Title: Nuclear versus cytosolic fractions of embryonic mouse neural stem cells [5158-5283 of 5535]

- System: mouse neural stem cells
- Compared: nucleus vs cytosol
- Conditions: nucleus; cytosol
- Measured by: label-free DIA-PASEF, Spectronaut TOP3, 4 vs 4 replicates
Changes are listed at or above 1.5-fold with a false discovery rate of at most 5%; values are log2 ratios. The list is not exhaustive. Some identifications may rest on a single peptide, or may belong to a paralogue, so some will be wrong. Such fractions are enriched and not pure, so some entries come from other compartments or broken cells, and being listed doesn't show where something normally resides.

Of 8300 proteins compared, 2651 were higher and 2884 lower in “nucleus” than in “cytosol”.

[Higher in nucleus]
{"Gene": "Slc27a4", "Protein id": "Q91VE0", "Name": "Long-chain fatty acid transport protein 4", "Log2 ratio": "+0.7"}
{"Gene": "Reln", "Protein id": "Q60841", "Name": "Reelin", "Log2 ratio": "+0.7"}
{"Gene": "Slc25a13", "Protein id": "Q9QXX4", "Name": "Electrogenic aspartate/glutamate antiporter SLC25A13, mitochondrial", "Log2 ratio": "+0.7"}
{"Gene": "Cybc1", "Protein id": "Q3TYS2", "Name": "Cytochrome b-245 chaperone 1", "Log2 ratio": "+0.7"}
{"Gene": "Fzd8", "Protein id": "Q61091", "Name": "Frizzled-8", "Log2 ratio": "+0.7"}
{"Gene": "Uvssa", "Protein id": "Q9D479", "Name": "UV-stimulated scaffold protein A", "Log2 ratio": "+0.7"}
{"Gene": "Epb41l1", "Protein id": "Q9Z2H5", "Name": "Band 4.1-like protein 1", "Log2 ratio": "+0.7"}
{"Gene": "Cnksr2", "Protein id": "Q80YA9", "Name": "Connector enhancer of kinase suppressor of ras 2", "Log2 ratio": "+0.7"}
{"Gene": "Fgfr1", "Protein id": "P16092", "Name": "Fibroblast growth factor receptor 1", "Log2 ratio": "+0.7"}
{"Gene": "Kdm3a", "Protein id": "Q6PCM1", "Name": "Lysine-specific demethylase 3A", "Log2 ratio": "+0.7"}
{"Gene": "Mrto4", "Protein id": "Q9D0I8", "Name": "mRNA turnover protein 4 homolog", "Log2 ratio": "+0.7"}
{"Gene": "Sdhc", "Protein id": "Q9CZB0", "Name": "Succinate dehydrogenase cytochrome b560 subunit, mitochondrial", "Log2 ratio": "+0.7"}
{"Gene": "Scyl1", "Protein id": "Q9EQC5", "Name": "N-terminal kinase-like protein", "Log2 ratio": "+0.7"}
{"Gene": "Mgmt", "Protein id": "P26187", "Name": "Methylated-DNA--protein-cysteine methyltransferase", "Log2 ratio": "+0.7"}
{"Gene": "Arl13b", "Protein id": "Q640N2", "Name": "ADP-ribosylation factor-like protein 13B", "Log2 ratio": "+0.7"}
{"Gene": "Rab8a", "Protein id": "P55258", "Name": "Ras-related protein Rab-8A", "Log2 ratio": "+0.7"}
{"Gene": "Fzd1", "Protein id": "O70421", "Name": "Frizzled-1", "Log2 ratio": "+0.7"}
{"Gene": "Ccny", "Protein id": "Q8BGU5", "Name": "Cyclin-Y", "Log2 ratio": "+0.7"}
{"Gene": "Prpf4", "Protein id": "Q9DAW6", "Name": "U4/U6 small nuclear ribonucleoprotein Prp4", "Log2 ratio": "+0.7"}
{"Gene": "Mprip", "Protein id": "P97434", "Name": "Myosin phosphatase Rho-interacting protein", "Log2 ratio": "+0.7"}
{"Gene": "Mrps9", "Protein id": "Q9D7N3", "Name": "Small ribosomal subunit protein uS9m", "Log2 ratio": "+0.7"}
{"Gene": "Fat3", "Protein id": "Q8BNA6", "Name": "Protocadherin Fat 3", "Log2 ratio": "+0.7"}
{"Gene": "Slx9", "Protein id": "P58468", "Name": "Ribosome biogenesis protein SLX9 homolog", "Log2 ratio": "+0.7"}
{"Gene": "Ldlr", "Protein id": "P35951", "Name": "Low-density lipoprotein receptor", "Log2 ratio": "+0.7"}
{"Gene": "Zbtb5", "Protein id": "Q7TQG0", "Name": "Zinc finger and BTB domain-containing protein 5", "Log2 ratio": "+0.7"}
{"Gene": "Pet117", "Protein id": "P0DJF2", "Name": "Protein PET117 homolog, mitochondrial", "Log2 ratio": "+0.7"}
{"Gene": "Efnb1", "Protein id": "P52795", "Name": "Ephrin-B1", "Log2 ratio": "+0.7"}
{"Gene": "Dusp11", "Protein id": "Q6NXK5", "Name": "RNA/RNP complex-1-interacting phosphatase", "Log2 ratio": "+0.7"}
{"Gene": "Rfc3", "Protein id": "Q8R323", "Name": "Replication factor C subunit 3", "Log2 ratio": "+0.7"}
{"Gene": "Glb1", "Protein id": "P23780", "Name": "Beta-galactosidase", "Log2 ratio": "+0.7"}
{"Gene": "Tcp1", "Protein id": "P11983", "Name": "T-complex protein 1 subunit alpha", "Log2 ratio": "+0.7"}
{"Gene": "Hars2", "Protein id": "Q99KK9", "Name": "Histidine--tRNA ligase, mitochondrial", "Log2 ratio": "+0.7"}
{"Gene": "Lix1", "Protein id": "Q6P566", "Name": "Protein limb expression 1 homolog", "Log2 ratio": "+0.7"}
{"Gene": "Sox2", "Protein id": "P48432", "Name": "Transcription factor SOX-2", "Log2 ratio": "+0.7"}
{"Gene": "Epb41", "Protein id": "P48193", "Name": "Protein 4.1", "Log2 ratio": "+0.7"}
{"Gene": "Cfap97", "Protein id": "Q6ZPR1", "Name": "Cilia- and flagella-associated protein 97", "Log2 ratio": "+0.7"}
{"Gene": "Antxr2", "Protein id": "Q6DFX2", "Name": "Anthrax toxin receptor 2", "Log2 ratio": "+0.7"}
{"Gene": "Syn2", "Protein id": "Q64332", "Name": "Synapsin-2", "Log2 ratio": "+0.7"}
{"Gene": "Notch3", "Protein id": "Q61982", "Name": "Neurogenic locus notch homolog protein 3", "Log2 ratio": "+0.7"}
{"Gene": "Pgam5", "Protein id": "Q8BX10", "Name": "Serine/threonine-protein phosphatase PGAM5, mitochondrial", "Log2 ratio": "+0.7"}
{"Gene": "Taf1c", "Protein id": "Q6PDZ2", "Name": "TATA box-binding protein-associated factor RNA polymerase I subunit C", "Log2 ratio": "+0.7"}
{"Gene": "Polr1d", "Protein id": "P97304", "Name": "DNA-directed RNA polymerases I and III subunit RPAC2", "Log2 ratio": "+0.7"}
{"Gene": "Cep89", "Protein id": "Q9CZX2", "Name": "Centrosomal protein of 89 kDa", "Log2 ratio": "+0.7"}
{"Gene": "Ndel1", "Protein id": "Q9ERR1", "Name": "Nuclear distribution protein nudE-like 1", "Log2 ratio": "+0.7"}
{"Gene": "Shroom3", "Protein id": "Q9QXN0", "Name": "Protein Shroom3", "Log2 ratio": "+0.7"}
{"Gene": "Emb", "Protein id": "P21995", "Name": "Embigin", "Log2 ratio": "+0.7"}
{"Gene": "Picalm", "Protein id": "Q7M6Y3", "Name": "Phosphatidylinositol-binding clathrin assembly protein", "Log2 ratio": "+0.7"}
{"Gene": "Fam110a", "Protein id": "Q8R184", "Name": "Protein FAM110A", "Log2 ratio": "+0.7"}
{"Gene": "Mettl3", "Protein id": "Q8C3P7", "Name": "N(6)-adenosine-methyltransferase catalytic subunit METTL3", "Log2 ratio": "+0.7"}
{"Gene": "Mme", "Protein id": "Q61391", "Name": "Neprilysin", "Log2 ratio": "+0.7"}
{"Gene": "Enpp4", "Protein id": "Q8BTJ4", "Name": "Bis(5'-adenosyl)-triphosphatase enpp4", "Log2 ratio": "+0.7"}
{"Gene": "Ndufb1", "Protein id": "P0DN34", "Name": "NADH dehydrogenase [ubiquinone] 1 beta subcomplex subunit 1", "Log2 ratio": "+0.7"}
{"Gene": "Mrps30", "Protein id": "Q9D0G0", "Name": "Large ribosomal subunit protein mL65", "Log2 ratio": "+0.7"}
{"Gene": "Mettl14", "Protein id": "Q3UIK4", "Name": "N(6)-adenosine-methyltransferase non-catalytic subunit METTL14", "Log2 ratio": "+0.7"}
{"Gene": "Cirbp", "Protein id": "P60824", "Name": "Cold-inducible RNA-binding protein", "Log2 ratio": "+0.7"}
{"Gene": "Mtss1", "Protein id": "Q8R1S4", "Name": "Protein MTSS 1", "Log2 ratio": "+0.7"}
{"Gene": "Tomm40", "Protein id": "Q9QYA2", "Name": "Mitochondrial import receptor subunit TOM40 homolog", "Log2 ratio": "+0.7"}
{"Gene": "Gnai3", "Protein id": "Q9DC51", "Name": "Guanine nucleotide-binding protein G(i) subunit alpha-3", "Log2 ratio": "+0.7"}
{"Gene": "Mrps31", "Protein id": "Q61733", "Name": "Small ribosomal subunit protein mS31", "Log2 ratio": "+0.7"}
{"Gene": "Fbrs", "Protein id": "Q8R089", "Name": "Probable fibrosin-1", "Log2 ratio": "+0.7"}
{"Gene": "Tmem177", "Protein id": "Q8BPE4", "Name": "Transmembrane protein 177", "Log2 ratio": "+0.7"}
{"Gene": "Dynll1", "Protein id": "P63168", "Name": "Dynein light chain 1, cytoplasmic", "Log2 ratio": "+0.7"}
{"Gene": "Cwc22", "Protein id": "Q8C5N3", "Name": "Pre-mRNA-splicing factor CWC22 homolog", "Log2 ratio": "+0.7"}

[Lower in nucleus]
{"Gene": "Pacs1", "Protein id": "Q8K212", "Protein": "Phosphofurin acidic cluster sorting protein 1", "Log2 ratio": -0.8}
{"Gene": "Frs2", "Protein id": "Q8C180", "Protein": "Fibroblast growth factor receptor substrate 2", "Log2 ratio": -0.8}
{"Gene": "Firrm", "Protein id": "Q3TQQ9", "Protein": "FIGNL1-interacting regulator of recombination and mitosis", "Log2 ratio": -0.8}
{"Gene": "Ppp2r5b", "Protein id": "Q6PD28", "Protein": "Serine/threonine-protein phosphatase 2A 56 kDa regulatory subunit beta isoform", "Log2 ratio": -0.8}
{"Gene": "Gfod2", "Protein id": "Q9CYH5", "Protein": "Glucose-fructose oxidoreductase domain-containing protein 2", "Log2 ratio": -0.8}
{"Gene": "Pip4k2a", "Protein id": "O70172", "Protein": "Phosphatidylinositol 5-phosphate 4-kinase type-2 alpha", "Log2 ratio": -0.8}
{"Gene": "Fcho2", "Protein id": "Q3UQN2", "Protein": "F-BAR domain only protein 2", "Log2 ratio": -0.8}
{"Gene": "Nbr1", "Protein id": "P97432", "Protein": "Next to BRCA1 gene 1 protein", "Log2 ratio": -0.8}
{"Gene": "Ntpcr", "Protein id": "Q9CQA9", "Protein": "Cancer-related nucleoside-triphosphatase homolog", "Log2 ratio": -0.8}
{"Gene": "Cnot7", "Protein id": "Q60809", "Protein": "CCR4-NOT transcription complex subunit 7", "Log2 ratio": -0.8}
{"Gene": "Plekhj1", "Protein id": "Q9D240", "Protein": "Pleckstrin homology domain-containing family J member 1", "Log2 ratio": -0.8}
{"Gene": "Vipas39", "Protein id": "Q8BGQ1", "Protein": "Spermatogenesis-defective protein 39 homolog", "Log2 ratio": -0.8}
{"Gene": "Rpa3", "Protein id": "Q9CQ71", "Protein": "Replication protein A 14 kDa subunit", "Log2 ratio": -0.8}
{"Gene": "Abi2", "Protein id": "P62484", "Protein": "Abl interactor 2", "Log2 ratio": -0.8}
{"Gene": "Washc5", "Protein id": "Q8C2E7", "Protein": "WASH complex subunit 5", "Log2 ratio": -0.8}
{"Gene": "Sash1", "Protein id": "P59808", "Protein": "SAM and SH3 domain-containing protein 1", "Log2 ratio": -0.8}
{"Gene": "Cep350", "Protein id": "E9Q309", "Protein": "Centrosome-associated protein 350", "Log2 ratio": -0.8}
{"Gene": "Cyth2", "Protein id": "P63034", "Protein": "Cytohesin-2", "Log2 ratio": -0.8}
{"Gene": "Anapc15", "Protein id": "P60007", "Protein": "Anaphase-promoting complex subunit 15", "Log2 ratio": -0.8}
{"Gene": "Rpap2", "Protein id": "Q8VC34", "Protein": "Putative RNA polymerase II subunit B1 CTD phosphatase Rpap2", "Log2 ratio": -0.8}
{"Gene": "Carmil3", "Protein id": "Q3UFQ8", "Protein": "Capping protein, Arp2/3 and myosin-I linker protein 3", "Log2 ratio": -0.8}
{"Gene": "Rpp25l", "Protein id": "Q99JH1", "Protein": "Ribonuclease P protein subunit p25-like protein", "Log2 ratio": -0.8}
{"Gene": "Eif4g2", "Protein id": "Q62448", "Protein": "Eukaryotic translation initiation factor 4 gamma 2", "Log2 ratio": -0.8}
{"Gene": "Tns3", "Protein id": "Q5SSZ5", "Protein": "Tensin-3", "Log2 ratio": -0.8}
{"Gene": "Itprip", "Protein id": "Q3TNL8", "Protein": "Inositol 1,4,5-trisphosphate receptor-interacting protein", "Log2 ratio": -0.8}
{"Gene": "Trim32", "Protein id": "Q8CH72", "Protein": "E3 ubiquitin-protein ligase TRIM32", "Log2 ratio": -0.8}
{"Gene": "Flii", "Protein id": "Q9JJ28", "Protein": "Protein flightless-1 homolog", "Log2 ratio": -0.8}
{"Gene": "Ccnk", "Protein id": "O88874", "Protein": "Cyclin-K", "Log2 ratio": -0.8}
{"Gene": "Fam118a", "Protein id": "Q91YN1", "Protein": "Protein FAM118A", "Log2 ratio": -0.8}
{"Gene": "Atp13a3", "Protein id": "Q5XF89", "Protein": "Polyamine-transporting ATPase 13A3", "Log2 ratio": -0.8}
{"Gene": "Tom1l1", "Protein id": "Q923U0", "Protein": "TOM1-like protein 1", "Log2 ratio": -0.8}
{"Gene": "Dtx3", "Protein id": "Q80V91", "Protein": "Probable E3 ubiquitin-protein ligase DTX3", "Log2 ratio": -0.8}
{"Gene": "Prkci", "Protein id": "Q62074", "Protein": "Protein kinase C iota type", "Log2 ratio": -0.8}
{"Gene": "Ncoa3", "Protein id": "O09000", "Protein": "Nuclear receptor coactivator 3", "Log2 ratio": -0.8}
{"Gene": "Mutyh", "Protein id": "Q99P21", "Protein": "Adenine DNA glycosylase", "Log2 ratio": -0.8}
{"Gene": "Xpo1", "Protein id": "Q6P5F9", "Protein": "Exportin-1", "Log2 ratio": -0.8}
{"Gene": "Znf865", "Protein id": "Q3U3I9", "Protein": "Zinc finger protein 865", "Log2 ratio": -0.8}
{"Gene": "Zfyve21", "Protein id": "Q8VCM3", "Protein": "Zinc finger FYVE domain-containing protein 21", "Log2 ratio": -0.8}
{"Gene": "Cdc23", "Protein id": "Q8BGZ4", "Protein": "Cell division cycle protein 23 homolog", "Log2 ratio": -0.8}
{"Gene": "Cinp", "Protein id": "Q9D0V8", "Protein": "Cyclin-dependent kinase 2-interacting protein", "Log2 ratio": -0.8}
{"Gene": "Nedd1", "Protein id": "P33215", "Protein": "Protein NEDD1", "Log2 ratio": -0.8}
{"Gene": "Rpa2", "Protein id": "Q62193", "Protein": "Replication protein A 32 kDa subunit", "Log2 ratio": -0.8}
{"Gene": "Map7d1", "Protein id": "A2AJI0", "Protein": "MAP7 domain-containing protein 1", "Log2 ratio": -0.8}
{"Gene": "Gtpbp2", "Protein id": "Q3UJK4", "Protein": "GTP-binding protein 2", "Log2 ratio": -0.8}
{"Gene": "Cdc45", "Protein id": "Q9Z1X9", "Protein": "Cell division control protein 45 homolog", "Log2 ratio": -0.8}
{"Gene": "Ercc4", "Protein id": "Q9QZD4", "Protein": "DNA repair endonuclease XPF", "Log2 ratio": -0.8}
{"Gene": "Srp14", "Protein id": "P16254", "Protein": "Signal recognition particle 14 kDa protein", "Log2 ratio": -0.8}
{"Gene": "Grsf1", "Protein id": "Q8C5Q4", "Protein": "G-rich sequence factor 1", "Log2 ratio": -0.8}
{"Gene": "Pds5b", "Protein id": "Q4VA53", "Protein": "Sister chromatid cohesion protein PDS5 homolog B", "Log2 ratio": -0.8}
{"Gene": "Cdc16", "Protein id": "Q8R349", "Protein": "Cell division cycle protein 16 homolog", "Log2 ratio": -0.8}
{"Gene": "Pdxdc1", "Protein id": "Q99K01", "Protein": "Pyridoxal-dependent decarboxylase domain-containing protein 1", "Log2 ratio": -0.8}
{"Gene": "Exoc3", "Protein id": "Q6KAR6", "Protein": "Exocyst complex component 3", "Log2 ratio": -0.8}
{"Gene": "Polr3g", "Protein id": "Q6NXY9", "Protein": "DNA-directed RNA polymerase III subunit RPC7", "Log2 ratio": -0.8}
{"Gene": "Abhd11", "Protein id": "Q8K4F5", "Protein": "sn-1-specific diacylglycerol lipase ABHD11", "Log2 ratio": -0.8}
{"Gene": "Wdr89", "Protein id": "Q9D0R9", "Protein": "WD repeat-containing protein 89", "Log2 ratio": -0.8}
{"Gene": "Ttc28", "Protein id": "Q80XJ3", "Protein": "Tetratricopeptide repeat protein 28", "Log2 ratio": -0.8}
{"Gene": "Aak1", "Protein id": "Q3UHJ0", "Protein": "AP2-associated protein kinase 1", "Log2 ratio": -0.8}
{"Gene": "Plekhg5", "Protein id": "Q66T02", "Protein": "Pleckstrin homology domain-containing family G member 5", "Log2 ratio": -0.8}
{"Gene": "Polr3h", "Protein id": "Q9D2C6", "Protein": "DNA-directed RNA polymerase III subunit RPC8", "Log2 ratio": -0.8}
{"Gene": "Cul3", "Protein id": "Q9JLV5", "Protein": "Cullin-3", "Log2 ratio": -0.8}
{"Gene": "Pum2", "Protein id": "Q80U58", "Protein": "Pumilio homolog 2", "Log2 ratio": -0.8}
{"Gene": "Anks1a", "Protein id": "P59672", "Protein": "Ankyrin repeat and SAM domain-containing protein 1A", "Log2 ratio": -0.8}
{"Gene": "Wdr45b", "Protein id": "Q9CR39", "Protein": "WD repeat domain phosphoinositide-interacting protein 3", "Log2 ratio": -0.8}